== Vitis vinifera VIT_00s2851g00010, STI1 domain-containing protein ==

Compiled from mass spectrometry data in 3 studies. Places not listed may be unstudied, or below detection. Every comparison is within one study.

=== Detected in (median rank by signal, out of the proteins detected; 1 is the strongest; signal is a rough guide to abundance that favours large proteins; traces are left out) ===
- leaf petiole (Vitis vinifera with Grapevine red blotch virus) [rank 460 of 4000 (1 study)]
- berry skin [rank 330 of 1000 (1 study)]
- berry skin (Vitis vinifera with Vitis berlandieri with Vitis riparia) [rank 350 of 1000 (1 study)]
- leaf petiole [rank 690 of 3900 (1 study)]
- berry skin (Vitis vinifera with Vitis labrusca) [rank 320 of 820 (1 study)]
- leaf (Vitis vinifera with Grapevine red blotch virus) [rank 710 of 3000 (1 study)]
- leaf [rank 750 of 2900 (1 study)]
- berry mesocarp [rank 600 of 1400 (1 study)]
- young leaf (Vitis vinifera with Grapevine red blotch virus) [rank 1200 of 2400 (1 study)]
- young leaf [rank 1300 of 2400 (1 study)]

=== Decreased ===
- post-veraison vs pre-veraison, in berry mesocarp of Niagara Rosada grapevine: 1.8-fold (n=3)